Metabolites in hippocampus of sedentary adult female F344 rats (HILIC positive mode)

Hippocampus was collected from adult female Fischer 344 rats that served as sedentary controls in an 8-week treadmill endurance training study. Controls were placed on a stationary treadmill on a similar schedule to the trained rats. Tissue was extracted with an organic solvent mix and analysed by hydrophilic interaction chromatography with positive-mode mass spectrometry, which favours polar metabolites and headgroup-charged lipids.

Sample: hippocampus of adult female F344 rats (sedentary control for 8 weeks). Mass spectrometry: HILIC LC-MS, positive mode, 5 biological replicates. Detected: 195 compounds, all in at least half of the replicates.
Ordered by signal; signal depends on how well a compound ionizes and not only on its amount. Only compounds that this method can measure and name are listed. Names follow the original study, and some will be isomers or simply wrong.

GABA
Phosphocholine
PE P-38:7
Leucine
Adenosine
Valine
Phenylalanine
Creatine
Isoleucine
Glycerophosphocholine
Nicotinamide
PE P-40:7
PE 38:4
PE 40:6
CAR 2:0
N-Acetylaspartic acid
Carnitine
PE 38:6
Taurine
SM with a 18:1 acyl chain
beta-Alanine
Tyrosine
SM with a 18:0 acyl chain
Tryptophan
PE P-38:5
LPC 16:0
PE P-36:3
PE P-38:6
Glutamine
PC 30:0
Glutathione
Choline
PE 36:4
SDMA
PE 36:2
ADMA
PE P-34:2
Pantothenic acid
Betaine
PE P-36:5
Gamma-butyrobetaine
Acetylcholine
PC 34:3
Glutamic acid
Inosine
PC O-38:6
LPE 22:6
LPC 18:0
Arginine
PC O-36:5
N4-Acetylcytidine
PC P-38:7
Guanidoacetic acid
CAR 14:0
Sphingosine
Guanosine
CAR 16:0
LPC 18:1
PE 34:0
SM 34:1;O2
LPE 20:4
LPC 20:4
CAR 18:1
N-Acetylmethionine
Biliverdin
Hippuric acid
LPE 18:0
CAR 4:0
Creatinine
LPE 18:1
Cytidine
N-Carbamoyl-beta-alanine
5'-Methylthioadenosine
Aspartic acid
Cystine
Lysine
N-Acetylphenylalanine
LPC 22:6
N-Acetylputrescine
Proline
N6,N6-Dimethyllysine
PE P-34:3
CAR 18:0
Cadaverine
CAR 16:0;OH
4-Guanidinobutanoic acid
PE 34:2
CAR 18:1;OH
S-Adenosylhomocysteine
CAR 14:1
LPE 16:0
LPC 14:0
N-Acetyltryptophan
Xanthine
N6-Methyllysine
CAR 3:0
Kynurenic acid | detected in 3 of 5
Histidine
CAR 4:0;OH
2'-O-Methyladenosine
N6,N6,N6-Trimethyllysine
CAR 3:0;DC
Acisoga
1-Methylnicotinamide
N2,N2-Dimethylguanosine
SM 38:1;O2
CAR 12:0
N-Acetylhistidine
CAR 5:0
Alanine
LPC 18:3
N1-Acetylspermidine
Trigonelline
SM 34:2;O2
CAR 20:4
Deoxycytidine
Cer 18:1;O2/24:1
cAMP
Thiamine
LPC P-18:1
LPC 24:0
Sphinganine
S-Adenosylmethionine
Threonine
Oleoyl glycine
PC O-34:3
Serotonin
Linoleoyl ethanolamide
Methionine
Asparagine
3-Methylhistidine
LPC 22:4
N-alpha-Acetylarginine
1-Methyladenosine
LPC 20:1
PC 34:4
Urocanic acid
Proline betaine
5-Methylcytidine
LPC 16:1
N-Acetylleucine
Glycine
LPE 20:0
Xanthosine
Putrescine
Serine
Hypotaurine
Phytosphingosine
N-Acetylornithine
N-Acetylglutamine
LPC 18:2
NMMA
Citrulline
Homoarginine
1-Methylhistamine
LPE 18:3
CAR 6:0
CAR DC 3:0;Me
CAR 10:0
Methylimidazoleacetic acid
Deoxyadenosine
Cer 18:1;O2/16:0
CAR 12:1
N6-Acetyllysine
C-Glycosyltryptophan
CAR 20:0
DG 34:1
5-Methylcytosine
3-Guanidinopropionic acid
N-Acetylalanine
S-Methylcysteine S-oxide
Histamine
Hydroxyproline
CAR 14:2
Pipecolic acid
Pyridoxamine
Methylguanidine
CAR 18:2
CAR 8:0
Ala-Ala
Alloisoleucine
7-Methylguanine
Arachidoyl ethanolamide
Imidazolepropionic acid
Ornithine
N-Lauroylglycine
CAR 5:1
4-Acetamidobutanoic acid
Anserine
N1-Methyl-2-pyridone-5-carboxamide
Agmatine
Cysteine
Allantoin
Pro-Gly
3-Methoxytyramine

The inhibitory neurotransmitter GABA and phosphocholine lead the list, followed by the ethanolamine plasmalogen PE P-38:7, a lipid class enriched in myelin and neuronal membranes. N-acetylaspartic acid, a neuron-specific metabolite, and acetylcholine are also detected. Ranks reflect signal intensity, which depends on how well each compound ionizes, so glutamate, the brain's most plentiful amino acid, appears far lower than its true concentration.